# DG 33:1

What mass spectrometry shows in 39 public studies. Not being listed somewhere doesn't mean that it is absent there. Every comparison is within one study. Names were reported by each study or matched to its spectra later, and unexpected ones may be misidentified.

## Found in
* blood plasma (Homo sapiens)  5 studies
* blood serum (Homo sapiens)  3 studies
* liver (Mus musculus)  3 studies
* head (Drosophila melanogaster)  2 studies
* Huh-7 Lok cells (Homo sapiens)  2 studies
* sciatic nerve (Mus musculus)  2 studies
* skeletal muscle (Mus musculus)  2 studies
* eggs (Aedes albopictus)  1 study
* Huh7 cells (Homo sapiens)  1 study
* subcutaneous adipose tissue (Homo sapiens)  1 study
* skeletal muscle (Homo sapiens)  1 study
* muscle (Homo sapiens)  1 study
* liver (Homo sapiens)  1 study
* jejunum lumen (Homo sapiens)  1 study
* prostate (Homo sapiens)  1 study
* aortic valve (Homo sapiens)  1 study
* frontal cortex (Homo sapiens)  1 study
* Hep3B cells (Homo sapiens)  1 study
* dorsal root ganglion (Mus musculus)  1 study
* blood plasma (Mus musculus)  1 study
* macrophages (Mus musculus)  1 study
* epididymal adipose tissue (Mus musculus)  1 study
* cecum (Mus musculus)  1 study
* cecum (Mus musculus with Bacteroides thetaiotaomicron)  1 study
* kidney (Mus musculus)  1 study
* lung airways (Mus musculus)  1 study
* ear skin (Mus musculus)  1 study
* heart (Mus musculus)  1 study
* inguinal adipose tissue (Mus musculus)  1 study
* perigonadal adipose tissue (Mus musculus)  1 study
* feces (Mus musculus)  1 study
* blood plasma (Rattus norvegicus)  1 study
* supraspinatus muscle (Rattus norvegicus)  1 study
* distal colon (Rattus norvegicus)  1 study
* colon (Rattus norvegicus)  1 study
* intestinal neoplasm (Rattus norvegicus)  1 study

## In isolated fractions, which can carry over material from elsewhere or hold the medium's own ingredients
* frontal cortex, extracellular vesicles (Homo sapiens)  1 study

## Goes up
* calcific vs mildly diseased section, in tricuspid aortic valve tissue from female patients with fibro-calcific aortic valve disease: 2.3-fold (n=6)
* calcific vs mildly diseased section, in tricuspid aortic valve tissue from male patients with fibro-calcific aortic valve disease: 2.2-fold (n=8)
* calcific vs mildly diseased section, in bicuspid aortic valve tissue from male patients with fibro-calcific aortic valve disease: 4.5-fold (n=4)
* specific-pathogen-free microbiota vs germ-free, in feces of adult C57BL/6 mice: 5.4-fold (n=6)
* TM6SF2 overexpression vs empty vector, in human Huh-7 Lok hepatoma cells, grown in delipidated serum medium: 1.6-fold (n=3)
* db/db diabetic vs db/m control, in sciatic nerve of mice: 1.7-fold (n=10)

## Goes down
* serine/glycine-free high fat diet vs high fat diet, both with vehicle, in liver of adult male C57BL/6J mice: 2.9-fold (n=12)